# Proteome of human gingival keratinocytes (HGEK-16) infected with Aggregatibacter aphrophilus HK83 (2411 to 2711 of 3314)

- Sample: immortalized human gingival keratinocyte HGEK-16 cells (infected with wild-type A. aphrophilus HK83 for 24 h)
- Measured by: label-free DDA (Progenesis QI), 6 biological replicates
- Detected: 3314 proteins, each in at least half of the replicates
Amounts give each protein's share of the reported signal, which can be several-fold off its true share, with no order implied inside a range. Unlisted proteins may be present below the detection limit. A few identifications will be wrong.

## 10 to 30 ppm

| Gene | Accession | Description | Matched species |
| --- | --- | --- | --- |
| AACS | Q86V21 | Acetoacetyl-CoA synthetase | Homo sapiens |
| AAR2 | Q9Y312 | Protein AAR2 homolog | Homo sapiens |
| AASDHPPT | Q9NRN7 | L-aminoadipate-semialdehyde dehydrogenase-phosphopantetheinyl transferase | Homo sapiens |
| ABRAXAS2 | Q15018 | BRISC complex subunit Abraxas 2 | Homo sapiens |
| ACAA1 | H0Y4D4 | 3-ketoacyl-CoA thiolase, peroxisomal | Homo sapiens |
| ACP2 | P11117 | Lysosomal acid phosphatase | Homo sapiens |
| ACSL4 | O60488 | Long-chain-fatty-acid--CoA ligase 4 | Homo sapiens |
| ACT75_02545 | A0A142FYJ6 | Porin | Aggregatibacter aphrophilus |
| ACT75_03125 | A0A142FYV3 | Superoxide dismutase | Aggregatibacter aphrophilus |
| ACT75_04915 | G4ABD5 | HemX protein | Aggregatibacter aphrophilus |
| ACT75_04980 | A0A142FZU1 | HU family DNA-binding protein | Aggregatibacter aphrophilus |
| ACT75_10665 | G4A695 | PTS sugar transporter | Aggregatibacter aphrophilus |
| ACT75_11195 | G4A7T3 | DoxX subfamily protein | Aggregatibacter aphrophilus |
| ADJ80_00455 | A0A0K1N0U5 | Uncharacterized protein | Aggregatibacter aphrophilus |
| ADJ80_00895 | A0A0K1N007 | Iron ABC transporter substrate-binding protein | Aggregatibacter aphrophilus |
| ADJ80_04410 | A0A0K1N2K6 | Competence protein ComE | Aggregatibacter aphrophilus |
| ADJ80_05105 | A0A0K1N2X6 | Pyruvate formate-lyase | Aggregatibacter aphrophilus |
| ADJ80_05595 | A0A0K1N2H8 | 3-hydroxyisobutyrate dehydrogenase | Aggregatibacter aphrophilus |
| ADJ80_08035 | A0A0K1N3R5 | Ferritin | Aggregatibacter aphrophilus |
| ADJ80_08300 | A0A336N7J7 | Pyruvate kinase | Aggregatibacter aphrophilus |
| ADJ80_09135 | A0A0K1N4B1 | Uncharacterized protein | Aggregatibacter aphrophilus |
| ADSL | A0A096LNY6 | Adenylosuccinate lyase | Homo sapiens |
| AFDN | P55196 | Afadin | Homo sapiens |
| AGL | P35573 | Glycogen debranching enzyme | Homo sapiens |
| AHCTF1 | Q8WYP5 | Protein ELYS | Homo sapiens |
| AHCYL1 | O43865 | S-adenosylhomocysteine hydrolase-like protein 1 | Homo sapiens |
| AKR1B1 | P15121 | Aldo-keto reductase family 1 member B1 | Homo sapiens |
| ANKLE2 | Q86XL3 | Ankyrin repeat and LEM domain-containing protein 2 | Homo sapiens |
| ANKRD17 | O75179 | Ankyrin repeat domain-containing protein 17 | Homo sapiens |
| AP3M1 | Q9Y2T2 | AP-3 complex subunit mu-1 | Homo sapiens |
| APOO | Q9BUR5 | MICOS complex subunit MIC26 | Homo sapiens |
| APOOL | Q6UXV4 | MICOS complex subunit MIC27 | Homo sapiens |
| APP | P05067 | Amyloid-beta precursor protein | Homo sapiens |
| ARF5 | P84085 | ADP-ribosylation factor 5 | Homo sapiens |
| ARHGEF7 | A0A2R8YG42 | Rho guanine nucleotide exchange factor 7 | Homo sapiens |
| ARL2BP | Q9Y2Y0 | ADP-ribosylation factor-like protein 2-binding protein | Homo sapiens |
| ARL6IP5 | O75915 | PRA1 family protein 3 | Homo sapiens |
| ARL8A | Q96BM9 | ADP-ribosylation factor-like protein 8A | Homo sapiens |
| ASL | P04424 | Argininosuccinate lyase | Homo sapiens |
| ATP2B1 | P20020 | Plasma membrane calcium-transporting ATPase 1 | Homo sapiens |
| ATP6V1D | Q9Y5K8 | V-type proton ATPase subunit D | Homo sapiens |
| AUP1 | Q9Y679 | Lipid droplet-regulating VLDL assembly factor AUP1 | Homo sapiens |
| BOLA1 | Q9Y3E2 | BolA-like protein 1 | Homo sapiens |
| C1D | Q13901 | Nuclear nucleic acid-binding protein C1D | Homo sapiens |
| C5orf51 | CE051_HUMAN | UPF0600 protein C5orf51 | Homo sapiens |
| CARS2 | Q9HA77 | Probable cysteine--tRNA ligase, mitochondrial | Homo sapiens |
| CBR3 | O75828 | Carbonyl reductase [NADPH] 3 | Homo sapiens |
| CBWD2 | C9J3G2 | COBW domain-containing protein 2 | Homo sapiens |
| CC2D1A | Q6P1N0 | Coiled-coil and C2 domain-containing protein 1A | Homo sapiens |
| CCDC43 | Q96MW1 | Coiled-coil domain-containing protein 43 | Homo sapiens |
| CDC123 | O75794 | Translation initiation factor eIF2 assembly protein | Homo sapiens |
| CDC42BPB | Q9Y5S2 | Serine/threonine-protein kinase MRCK beta | Homo sapiens |
| CDCP1 | Q9H5V8 | CUB domain-containing protein 1 | Homo sapiens |
| CDK4 | P11802 | Cyclin-dependent kinase 4 | Homo sapiens |
| CDK5RAP3 | Q96JB5 | CDK5 regulatory subunit-associated protein 3 | Homo sapiens |
| CDK6 | Q00534 | Cyclin-dependent kinase 6 | Homo sapiens |
| CDK9 | P50750 | Cyclin-dependent kinase 9 | Homo sapiens |
| CERS6 | Q6ZMG9 | Ceramide synthase 6 | Homo sapiens |
| CHMP2B | Q9UQN3 | Charged multivesicular body protein 2b | Homo sapiens |
| CKS2 | P33552 | Cyclin-dependent kinases regulatory subunit 2 | Homo sapiens |
| clpB | A0A1C7C096 | Chaperone protein ClpB | Aggregatibacter aphrophilus |
| CLUH | O75153 | Clustered mitochondria protein homolog | Homo sapiens |
| CPT2 | P23786 | Carnitine O-palmitoyltransferase 2, mitochondrial | Homo sapiens |
| CRNKL1 | Q9BZJ0 | Crooked neck-like protein 1 | Homo sapiens |
| CSK | P41240 | Tyrosine-protein kinase CSK | Homo sapiens |
| CSRP2 | Q16527 | Cysteine and glycine-rich protein 2 | Homo sapiens |
| CTNNBL1 | Q8WYA6 | Beta-catenin-like protein 1 | Homo sapiens |
| CWC15 | Q9P013 | Spliceosome-associated protein CWC15 homolog | Homo sapiens |
| DCTN6 | O00399 | Dynactin subunit 6 | Homo sapiens |
| DDX23 | Q9BUQ8 | Probable ATP-dependent RNA helicase DDX23 | Homo sapiens |
| DDX24 | Q9GZR7 | ATP-dependent RNA helicase DDX24 | Homo sapiens |
| DDX3Y | O15523 | ATP-dependent RNA helicase DDX3Y | Homo sapiens |
| DDX54 | Q8TDD1 | ATP-dependent RNA helicase DDX54 | Homo sapiens |
| DHX29 | Q7Z478 | ATP-dependent RNA helicase DHX29 | Homo sapiens |
| DIMT1 | Q9UNQ2 | Dimethyladenosine transferase | Homo sapiens |
| DKC1 | O60832 | H/ACA ribonucleoprotein complex subunit DKC1 | Homo sapiens |
| DNAJB2 | P25686 | DnaJ homolog subfamily B member 2 | Homo sapiens |
| DNAJC13 | O75165 | DnaJ homolog subfamily C member 13 | Homo sapiens |
| DNAJC2 | Q99543 | DnaJ homolog subfamily C member 2 | Homo sapiens |
| DOCK7 | Q96N67 | Dedicator of cytokinesis protein 7 | Homo sapiens |
| DPP9 | Q86TI2 | Dipeptidyl peptidase 9 | Homo sapiens |
| DPV99_10560 | A0A369Z8E9 | DUF541 domain-containing protein | Aggregatibacter aphrophilus |
| DVL2 | O14641 | Segment polarity protein dishevelled homolog DVL-2 | Homo sapiens |
| DYNC1LI1 | Q9Y6G9 | Cytoplasmic dynein 1 light intermediate chain 1 | Homo sapiens |
| ECHDC1 | Q9NTX5 | Ethylmalonyl-CoA decarboxylase | Homo sapiens |
| EIPR1 | Q53HC9 | EARP and GARP complex-interacting protein 1 | Homo sapiens |
| ERC1 | Q8IUD2 | ELKS/Rab6-interacting/CAST family member 1 | Homo sapiens |
| EXOC4 | Q96A65 | Exocyst complex component 4 | Homo sapiens |
| FADS2 | O95864 | Acyl-CoA 6-desaturase | Homo sapiens |
| FAH | P16930 | Fumarylacetoacetase | Homo sapiens |
| FAM177A1 | Q8N128 | Protein FAM177A1 | Homo sapiens |
| FECH | P22830 | Ferrochelatase, mitochondrial | Homo sapiens |
| FGFBP1 | Q14512 | Fibroblast growth factor-binding protein 1 | Homo sapiens |
| FLNC | Q14315 | Filamin-C | Homo sapiens |
| FLYWCH2 | Q96CP2 | FLYWCH family member 2 | Homo sapiens |
| FNDC3A | Q9Y2H6 | Fibronectin type-III domain-containing protein 3A | Homo sapiens |
| FOXK1 | P85037 | Forkhead box protein K1 | Homo sapiens |
| FOXRED1 | Q96CU9 | FAD-dependent oxidoreductase domain-containing protein 1 | Homo sapiens |
| FTO | Q9C0B1 | Alpha-ketoglutarate-dependent dioxygenase FTO | Homo sapiens |
| GALK1 | P51570 | Galactokinase | Homo sapiens |
| GALNT6 | Q8NCL4 | Polypeptide N-acetylgalactosaminyltransferase 6 | Homo sapiens |
| GATAD2B | Q8WXI9 | Transcriptional repressor p66-beta | Homo sapiens |
| GBE1 | Q04446 | 1,4-alpha-glucan-branching enzyme | Homo sapiens |
| GFUS | Q13630 | GDP-L-fucose synthase | Homo sapiens |
| GGA2 | Q9UJY4 | ADP-ribosylation factor-binding protein GGA2 | Homo sapiens |
| GLG1/DNAH5 | Q92896 | Golgi apparatus protein 1 | Homo sapiens |
| GNA11 | P29992 | Guanine nucleotide-binding protein subunit alpha-11 | Homo sapiens |
| GOLIM4 | O00461 | Golgi integral membrane protein 4 | Homo sapiens |
| GOLM1 | Q8NBJ4 | Golgi membrane protein 1 | Homo sapiens |
| GPKOW | Q92917 | G-patch domain and KOW motifs-containing protein | Homo sapiens |
| GPN1 | Q9HCN4 | GPN-loop GTPase 1 | Homo sapiens |
| GPX8 | Q8TED1 | Probable glutathione peroxidase 8 | Homo sapiens |
| grcA | A0A0K1N280 | Autonomous glycyl radical cofactor | Aggregatibacter aphrophilus |
| GRIPAP1 | Q4V328 | GRIP1-associated protein 1 | Homo sapiens |
| H2AC21 | Q8IUE6 | Histone H2A type 2-B | Homo sapiens |
| HCCS | P53701 | Holocytochrome c-type synthase | Homo sapiens |
| HEXIM1 | O94992 | Protein HEXIM1 | Homo sapiens |
| HLA-E | P13747 | HLA class I histocompatibility antigen, alpha chain E | Homo sapiens |
| HNRNPCL1/HNRNPCL3/HNRNPCL4 | O60812 | Heterogeneous nuclear ribonucleoprotein C-like 1 | Homo sapiens |
| HOOK3 | Q86VS8 | Protein Hook homolog 3 | Homo sapiens |
| IFIT2 | P09913 | Interferon-induced protein with tetratricopeptide repeats 2 | Homo sapiens |
| IL36G | Q9NZH8 | Interleukin-36 gamma | Homo sapiens |
| ISY1 | Q9ULR0 | Pre-mRNA-splicing factor ISY1 homolog | Homo sapiens |
| ITPK1 | Q13572 | Inositol-tetrakisphosphate 1-kinase | Homo sapiens |
| KIAA1217 | Q5T5P2 | Sickle tail protein homolog | Homo sapiens |
| KIF23 | Q02241 | Kinesin-like protein KIF23 | Homo sapiens |
| KIF2C | Q99661 | Kinesin-like protein KIF2C | Homo sapiens |
| KPNA4 | O00629 | Importin subunit alpha-3 | Homo sapiens |
| KRAS | P01116 | GTPase KRas | Homo sapiens |
| KRT4 | P19013 | Keratin, type II cytoskeletal 4 | Homo sapiens |
| LANCL2 | Q9NS86 | LanC-like protein 2 | Homo sapiens |
| LARP7 | Q4G0J3 | La-related protein 7 | Homo sapiens |
| LBR | Q14739 | Delta(14)-sterol reductase LBR | Homo sapiens |
| LPCAT2 | Q7L5N7 | Lysophosphatidylcholine acyltransferase 2 | Homo sapiens |
| LRBA | P50851 | Lipopolysaccharide-responsive and beige-like anchor protein | Homo sapiens |
| LRRC8E/LRRC8C | Q6NSJ5 | Volume-regulated anion channel subunit LRRC8E | Homo sapiens |
| LUC7L3 | O95232 | Luc7-like protein 3 | Homo sapiens |
| MAGT1 | Q9H0U3 | Dolichyl-diphosphooligosaccharide--protein glycosyltransferase subunit MAGT1 | Homo sapiens |
| MAOA | P21397 | Amine oxidase [flavin-containing] A | Homo sapiens |
| MAP2K3 | P46734 | Dual specificity mitogen-activated protein kinase kinase 3 | Homo sapiens |
| MARK2 | Q7KZI7 | Serine/threonine-protein kinase MARK2 | Homo sapiens |
| MASTL | Q96GX5 | Serine/threonine-protein kinase greatwall | Homo sapiens |
| MBNL1 | Q9NR56 | Muscleblind-like protein 1 | Homo sapiens |
| MCAM | P43121 | Cell surface glycoprotein MUC18 | Homo sapiens |
| MECP2 | B5MCB4 | Methyl-CpG-binding protein 2 | Homo sapiens |
| METTL3 | Q86U44 | N(6)-adenosine-methyltransferase catalytic subunit METTL3 | Homo sapiens |
| MGME1 | Q9BQP7 | Mitochondrial genome maintenance exonuclease 1 | Homo sapiens |
| MINK1 | Q8N4C8 | Misshapen-like kinase 1 | Homo sapiens |
| MMP9 | P14780 | Matrix metalloproteinase-9 | Homo sapiens |
| MMS19 | Q96T76 | MMS19 nucleotide excision repair protein homolog | Homo sapiens |
| MOCS2 | O96033 | Molybdopterin synthase sulfur carrier subunit | Homo sapiens |
| MPRIP | Q6WCQ1 | Myosin phosphatase Rho-interacting protein | Homo sapiens |
| MRPL24 | Q96A35 | Large ribosomal subunit protein uL24m | Homo sapiens |
| MRPL30 | Q8TCC3 | Large ribosomal subunit protein uL30m | Homo sapiens |
| MRPL37 | Q9BZE1 | Large ribosomal subunit protein mL37 | Homo sapiens |
| MRPL43 | Q8N983 | Large ribosomal subunit protein mL43 | Homo sapiens |
| MRPL47 | Q9HD33 | Large ribosomal subunit protein uL29m | Homo sapiens |
| MRPL54 | Q6P161 | Large ribosomal subunit protein mL54 | Homo sapiens |
| MRPS17 | Q9Y2R5 | Small ribosomal subunit protein uS17m | Homo sapiens |
| MRPS23 | Q9Y3D9 | Small ribosomal subunit protein mS23 | Homo sapiens |
| MRPS31 | Q92665 | Small ribosomal subunit protein mS31 | Homo sapiens |
| MRPS7 | Q9Y2R9 | Small ribosomal subunit protein uS7m | Homo sapiens |
| MSH2 | P43246 | DNA mismatch repair protein Msh2 | Homo sapiens |
| MSH6 | P52701 | DNA mismatch repair protein Msh6 | Homo sapiens |
| NAA30 | Q147X3 | N-alpha-acetyltransferase 30 | Homo sapiens |
| NDUFA6 | P56556 | NADH dehydrogenase [ubiquinone] 1 alpha subcomplex subunit 6 | Homo sapiens |
| NDUFA7 | O95182 | NADH dehydrogenase [ubiquinone] 1 alpha subcomplex subunit 7 | Homo sapiens |
| NDUFV1 | P49821 | NADH dehydrogenase [ubiquinone] flavoprotein 1, mitochondrial | Homo sapiens |
| NEK9 | Q8TD19 | Serine/threonine-protein kinase Nek9 | Homo sapiens |
| NFU1 | Q9UMS0 | NFU1 iron-sulfur cluster scaffold homolog, mitochondrial | Homo sapiens |
| NIPSNAP3A | Q9UFN0 | Protein NipSnap homolog 3A | Homo sapiens |
| NNMT | P40261 | Nicotinamide N-methyltransferase | Homo sapiens |
| NOL10 | Q9BSC4 | Nucleolar protein 10 | Homo sapiens |
| NOL7 | H7C2B1 | Nucleolar protein 7 | Homo sapiens |
| NRBF2 | Q96F24 | Nuclear receptor-binding factor 2 | Homo sapiens |
| NUDCD3 | Q8IVD9 | NudC domain-containing protein 3 | Homo sapiens |
| NUP88 | Q99567 | Nuclear pore complex protein Nup88 | Homo sapiens |
| NXF1 | E9PIN3 | Nuclear RNA export factor 1 | Homo sapiens |
| OSBPL8 | Q9BZF1 | Oxysterol-binding protein-related protein 8 | Homo sapiens |
| PAF1 | Q8N7H5 | RNA polymerase II-associated factor 1 homolog | Homo sapiens |
| pal | X2JX57 | Peptidoglycan-associated protein | Aggregatibacter aphrophilus |
| PAPOLA | P51003 | Poly(A) polymerase alpha | Homo sapiens |
| PARP14 | Q460N5 | Protein mono-ADP-ribosyltransferase PARP14 | Homo sapiens |
| PBK | Q96KB5 | Lymphokine-activated killer T-cell-originated protein kinase | Homo sapiens |
| PDCL3 | Q9H2J4 | Phosducin-like protein 3 | Homo sapiens |
| PDE12 | Q6L8Q7 | 2',5'-phosphodiesterase 12 | Homo sapiens |
| PDS5B | Q9NTI5 | Sister chromatid cohesion protein PDS5 homolog B | Homo sapiens |
| PES1 | O00541 | Pescadillo homolog | Homo sapiens |
| PHLDB2 | A0A1W2PQ63 | Pleckstrin homology-like domain family B member 2 | Homo sapiens |
| PIP4K2A | P48426 | Phosphatidylinositol 5-phosphate 4-kinase type-2 alpha | Homo sapiens |
| PLAU | P00749 | Urokinase-type plasminogen activator | Homo sapiens |
| PLOD2 | O00469 | Procollagen-lysine,2-oxoglutarate 5-dioxygenase 2 | Homo sapiens |
| PLPBP | O94903 | Pyridoxal phosphate homeostasis protein | Homo sapiens |
| PLXNB2 | O15031 | Plexin-B2 | Homo sapiens |
| PPAN | Q9NQ55 | Suppressor of SWI4 1 homolog | Homo sapiens |
| PPM1F | P49593 | Protein phosphatase 1F | Homo sapiens |
| PRPF4B | PRP4B_HUMAN | Serine/threonine-protein kinase PRP4 homolog | Homo sapiens |
| PRPSAP1 | Q14558 | Phosphoribosyl pyrophosphate synthase-associated protein 1 | Homo sapiens |
| PRRC2A | P48634 | Protein PRRC2A | Homo sapiens |
| prs | A0A336N9K4 | Ribose-phosphate pyrophosphokinase | Aggregatibacter aphrophilus |
| PTCD3 | Q96EY7 | Small ribosomal subunit protein mS39 | Homo sapiens |
| PTGS1 | P23219 | Prostaglandin G/H synthase 1 | Homo sapiens |
| PUM3 | Q15397 | Pumilio homolog 3 | Homo sapiens |
| pyk | A0A265QPI7 | Pyruvate kinase | Aggregatibacter aphrophilus |
| RABGGTA | Q92696 | Geranylgeranyl transferase type-2 subunit alpha | Homo sapiens |
| RANBP3 | Q9H6Z4 | Ran-binding protein 3 | Homo sapiens |
| RBM10 | P98175 | RNA-binding protein 10 | Homo sapiens |
| RBM26 | Q5T8P6 | RNA-binding protein 26 | Homo sapiens |
| RBM28 | Q9NW13 | RNA-binding protein 28 | Homo sapiens |
| RBM3 | P98179 | RNA-binding protein 3 | Homo sapiens |
| RBP1 | P09455 | Retinol-binding protein 1 | Homo sapiens |
| RCL1 | Q9Y2P8 | RNA 3'-terminal phosphate cyclase-like protein | Homo sapiens |
| RCOR3 | Q9P2K3 | REST corepressor 3 | Homo sapiens |
| RGPD5/RGPD8 | Q99666 | RANBP2-like and GRIP domain-containing protein 5/6 | Homo sapiens |
| RHEB | Q15382 | GTP-binding protein Rheb | Homo sapiens |
| RIC8A | Q9NPQ8 | Chaperone Ric-8A | Homo sapiens |
| RNMT | O43148 | mRNA cap guanine-N(7) methyltransferase | Homo sapiens |
| ROCK1 | Q13464 | Rho-associated protein kinase 1 | Homo sapiens |
| ROCK2 | O75116 | Rho-associated protein kinase 2 | Homo sapiens |
| rplP | A0A0K1N2C9 | 50S ribosomal protein L16 | Aggregatibacter aphrophilus |
| rplQ | A0A336NB84 | 50S ribosomal protein L17 | Aggregatibacter aphrophilus |
| rplS | A0A0K1N1P0 | 50S ribosomal protein L19 | Aggregatibacter aphrophilus |
| rplT | A0A142G2T6 | 50S ribosomal protein L20 | Aggregatibacter aphrophilus |
| rplU | A0A0K1N516 | 50S ribosomal protein L21 | Aggregatibacter aphrophilus |
| RPS6KA3 | P51812 | Ribosomal protein S6 kinase alpha-3 | Homo sapiens |
| rpsD | A0A0K1N1C4 | 30S ribosomal protein S4 | Aggregatibacter aphrophilus |
| rpsH | A0A142FZB9 | 30S ribosomal protein S8 | Aggregatibacter aphrophilus |
| RRP1B | Q14684 | Ribosomal RNA processing protein 1 homolog B | Homo sapiens |
| RSRC1 | Q96IZ7 | Serine/Arginine-related protein 53 | Homo sapiens |
| RTF1 | Q92541 | RNA polymerase-associated protein RTF1 homolog | Homo sapiens |
| RTF2 | Q9BY42 | Replication termination factor 2 | Homo sapiens |
| SAMHD1 | Q9Y3Z3 | Deoxynucleoside triphosphate triphosphohydrolase SAMHD1 | Homo sapiens |
| SARS2 | Q9NP81 | Serine--tRNA ligase, mitochondrial | Homo sapiens |
| SCAMP1 | O15126 | Secretory carrier-associated membrane protein 1 | Homo sapiens |
| SCC1398_0200380 | A0A1C7BWX6 | Glyceraldehyde-3-phosphate dehydrogenase | Aggregatibacter aphrophilus |
| SCC1398_0204385 | A0A1C7BSV8 | Uncharacterized protein | Aggregatibacter aphrophilus |
| SCC1398_0205080 | A0A1C7CF78 | Putrescine-binding periplasmic protein | Aggregatibacter aphrophilus |
| SCC1398_0205725 | Q9AJR5 | Thioredoxin | Aggregatibacter aphrophilus |
| SCC1398_0208155 | Q8L0S4 | DNA starvation/stationary phase protection protein | Aggregatibacter aphrophilus |
| SERPINB3 | P29508 | Serpin B3 | Homo sapiens |
| SIRPA/SIRPG | P78324 | Tyrosine-protein phosphatase non-receptor type substrate 1 | Homo sapiens |
| SIRT5 | Q9NXA8 | NAD-dependent protein deacylase sirtuin-5, mitochondrial | Homo sapiens |
| SLC25A12 | CMC1_HUMAN | Calcium-binding mitochondrial carrier protein Aralar1 | Homo sapiens |
| SLC30A1 | Q9Y6M5 | Proton-coupled zinc antiporter SLC30A1 | Homo sapiens |
| SLC44A1 | Q8WWI5 | Choline transporter-like protein 1 | Homo sapiens |
| SLC6A15 | Q9H2J7 | Sodium-dependent neutral amino acid transporter B(0)AT2 | Homo sapiens |
| SLFN5 | Q08AF3 | Schlafen family member 5 | Homo sapiens |
| SMIM20 | Q8N5G0 | Small integral membrane protein 20 | Homo sapiens |
| SNF8 | Q96H20 | Vacuolar-sorting protein SNF8 | Homo sapiens |
| SNRPE | P62304 | Small nuclear ribonucleoprotein E | Homo sapiens |
| SOWAHC | Q53LP3 | Ankyrin repeat domain-containing protein SOWAHC | Homo sapiens |
| SPAG7 | O75391 | Sperm-associated antigen 7 | Homo sapiens |
| SPART | Q8N0X7 | Spartin | Homo sapiens |
| SPECC1L | Q69YQ0 | Cytospin-A | Homo sapiens |
| SPR | P35270 | Sepiapterin reductase | Homo sapiens |
| SRA1 | Q9HD15 | Steroid receptor RNA activator 1 | Homo sapiens |
| SSH3 | Q8TE77 | Protein phosphatase Slingshot homolog 3 | Homo sapiens |
| STAG1 | Q8WVM7 | Cohesin subunit SA-1 | Homo sapiens |
| STAMBP | O95630 | STAM-binding protein | Homo sapiens |
| STAT6 | P42226 | Signal transducer and activator of transcription 6 | Homo sapiens |
| STK10 | O94804 | Serine/threonine-protein kinase 10 | Homo sapiens |
| STK3 | Q13188 | Serine/threonine-protein kinase 3 | Homo sapiens |
| STX4 | Q12846 | Syntaxin-4 | Homo sapiens |
| SUPT6H | Q7KZ85 | Transcription elongation factor SPT6 | Homo sapiens |
| SURF6 | O75683 | Surfeit locus protein 6 | Homo sapiens |
| SYMPK | Q92797 | Symplekin | Homo sapiens |
| SYNE2 | Q8WXH0 | Nesprin-2 | Homo sapiens |
| TBC1D2 | Q9BYX2 | TBC1 domain family member 2A | Homo sapiens |
| TBCD | Q9BTW9 | Tubulin-specific chaperone D | Homo sapiens |
| TIMM8B | Q9Y5J9 | Mitochondrial import inner membrane translocase subunit Tim8 B | Homo sapiens |
| TIMMDC1 | Q9NPL8 | Complex I assembly factor TIMMDC1, mitochondrial | Homo sapiens |
| TNIP1 | Q15025 | TNFAIP3-interacting protein 1 | Homo sapiens |
| TNPO2 | O14787 | Transportin-2 | Homo sapiens |
| TOR1A | O14656 | Torsin-1A | Homo sapiens |
| TP53I3 | Q53FA7 | Quinone oxidoreductase PIG3 | Homo sapiens |
| TPMT | P51580 | Thiopurine S-methyltransferase | Homo sapiens |
| TPP1 | O14773 | Tripeptidyl-peptidase 1 | Homo sapiens |
| tpx | A0A142FY26 | Thiol peroxidase | Aggregatibacter aphrophilus |
| TRA2A | Q13595 | Transformer-2 protein homolog alpha | Homo sapiens |
| TRIM21 | P19474 | E3 ubiquitin-protein ligase TRIM21 | Homo sapiens |
| TRIP12 | Q14669 | E3 ubiquitin-protein ligase TRIP12 | Homo sapiens |
| TRMT1 | Q9NXH9 | tRNA (guanine(26)-N(2))-dimethyltransferase | Homo sapiens |
| UAP1L1 | Q3KQV9 | UDP-N-acetylhexosamine pyrophosphorylase-like protein 1 | Homo sapiens |
| UBA3 | Q8TBC4 | NEDD8-activating enzyme E1 catalytic subunit | Homo sapiens |
| UBA5 | Q9GZZ9 | Ubiquitin-like modifier-activating enzyme 5 | Homo sapiens |
| UBLCP1 | Q8WVY7 | Ubiquitin-like domain-containing CTD phosphatase 1 | Homo sapiens |
| UBR7 | Q8N806 | Putative E3 ubiquitin-protein ligase UBR7 | Homo sapiens |
| URI1 | O94763 | Unconventional prefoldin RPB5 interactor 1 | Homo sapiens |
| USP15 | Q9Y4E8 | Ubiquitin carboxyl-terminal hydrolase 15 | Homo sapiens |
| UTP15 | Q8TED0 | U3 small nucleolar RNA-associated protein 15 homolog | Homo sapiens |
| WDHD1 | O75717 | WD repeat and HMG-box DNA-binding protein 1 | Homo sapiens |
| WDR36 | Q8NI36 | WD repeat-containing protein 36 | Homo sapiens |
| XPO7 | Q9UIA9 | Exportin-7 | Homo sapiens |
| XRCC1 | P18887 | DNA repair protein XRCC1 | Homo sapiens |
| YIPF3 | Q9GZM5 | Protein YIPF3 | Homo sapiens |
| YRDC | Q86U90 | Threonylcarbamoyl-AMP synthase | Homo sapiens |
| ZNF638 | Q14966 | Zinc finger protein 638 | Homo sapiens |

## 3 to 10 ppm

| Symbol | Protein id | Description |
| --- | --- | --- |
| ATP6AP1 | Q15904 | V-type proton ATPase subunit S1 |
| DHTKD1 | Q96HY7 | 2-oxoadipate dehydrogenase complex component E1 |
| DNMT1 | P26358 | DNA (cytosine-5)-methyltransferase 1 |
| HOOK1 | Q9UJC3 | Protein Hook homolog 1 |